== PBRM1 (Protein polybromo-1), Gallus gallus ==

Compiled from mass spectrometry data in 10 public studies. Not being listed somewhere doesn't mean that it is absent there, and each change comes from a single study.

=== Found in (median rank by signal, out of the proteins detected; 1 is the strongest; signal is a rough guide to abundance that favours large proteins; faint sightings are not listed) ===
• bursa of Fabricius (Gallus gallus with Reticuloendotheliosis virus) — rank 220 of 5600 (1 study)
• chondrogenic micromass culture — rank 970 of 5900 (1 study)
• DT40 cells — rank 990 of 5100 (2 studies, 890 to 1100)
• midbrain — rank 2400 of 5800 (1 study)
• brain — rank 3000 of 6300 (1 study)

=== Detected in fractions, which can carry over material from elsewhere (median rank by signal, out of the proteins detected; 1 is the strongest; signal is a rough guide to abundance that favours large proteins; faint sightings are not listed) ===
• DT40 cells, chromatin — rank 92 of 4200 (1 study)
• cultured cells, chromosome scaffold — rank 53 of 200 (2 studies, 26 to 80)

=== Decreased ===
• chondrogenic micromass cultures from chicken embryonic limb bud chondroprogenitor cells | day 15 vs day 1 of chondrogenic culture | 3.4x (n=3)
• chondrogenic micromass cultures from chicken embryonic limb bud chondroprogenitor cells | day 6 vs day 1 of chondrogenic culture | 2.1x (n=3)

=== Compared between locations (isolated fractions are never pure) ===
• Gallus gallus embryo cells | migrasomes (collagen) vs cell body | 2.5x lower (n=3)
• Gallus gallus embryo cells | migrasomes (trypsin) vs cell body | 2.4x lower (n=2)

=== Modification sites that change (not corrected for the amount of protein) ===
• S1371 phosphorylation (A0A3Q2UJ59): chicken embryos (blastoderm) | diapause (cold storage at 16 °C for about a week) vs fresh | 1.4x lower (n=3)
• S1371 phosphorylation (A0A3Q2UJ59): chicken embryos (blastoderm) | 4 h incubation at 37.8 °C vs diapause | 1.5x higher (n=3)
• S601 phosphorylation (A0A3Q2UJ59): chicken embryos (blastoderm) | 4 h incubation at 37.8 °C vs diapause | 1.6x higher (n=3)